## Supt4h1a (Transcription elongation factor SPT4-A), Mus musculus

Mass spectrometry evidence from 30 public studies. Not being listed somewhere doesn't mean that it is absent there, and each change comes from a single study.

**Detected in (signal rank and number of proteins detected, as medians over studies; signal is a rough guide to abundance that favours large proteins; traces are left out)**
* somites [#2300 of 7500 (1 study)]
* T cells [#1100 of 1600 (1 study)]
* anterior presomitic mesoderm [#2400 of 7500 (1 study)]
* gonadal white adipocytes [#2500 of 7600 (1 study)]
* pancreatic cancer organoids [#2100 of 5100 (1 study)]
* Pfa1 embryonic fibroblasts [#1600 of 2800 (1 study)]
* posterior presomitic mesoderm [#2600 of 7400 (1 study)]
* ovary [#2600 of 6900 (2 studies, 1400 to 3700)]
* GT1-7 cells [#2000 of 3700 (1 study)]
* lung [#3200 of 8500 (2 studies, 3000 to 3300)]
* Th17 cells [#2000 of 3100 (1 study)]
* immortalized macrophages [#2600 of 4900 (1 study)]
* AML12 cells [#2500 of 4100 (1 study)]
* NIH-3T3 cells [#2600 of 4300 (1 study)]
* RAW264.7 cells [#3200 of 4900 (1 study)]
* cortical GFP-negative cells [#3200 of 4700 (1 study)]
* left atrium [#3600 of 5500 (1 study)]
* right atrium [#3800 of 5500 (1 study)]
* liver [#4000 of 6000 (3 studies, 3100 to 6400)]
* brain [#5300 of 9900 (1 study)]
* fibroblasts [#4800 of 7900 (1 study)]
* ML-1 cells [#4900 of 7100 (1 study)]
* kidney [#5500 of 7900 (3 studies, 3000 to 6800)]

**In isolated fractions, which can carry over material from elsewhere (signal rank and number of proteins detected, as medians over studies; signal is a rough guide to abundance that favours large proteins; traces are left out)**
* bone marrow, cytoplasm [#2000 of 7300 (1 study)]

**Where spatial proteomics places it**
* cytoplasm (UniProt gives nucleus) [liver]

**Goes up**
* distant normal liver tissue of mice with hepatocellular carcinoma | HCC recurrence vs no recurrence | 2.2x (n=7)
* allograft tumors of mouse melanoma cells grown in C57BL/6 mice | Ndufs4 knockout vs non-targeting control | 1.3x (n=4)

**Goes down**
* CD19+ B cells sorted from lymph nodes of adult C57BL/6 mice | LPS and IL-4 (24 h) vs naive | 1.6x (n=3)

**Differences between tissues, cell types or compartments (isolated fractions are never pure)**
* Mus musculus | outer nuclear layer vs photoreceptor segments, in control mice | 19x higher (n=6)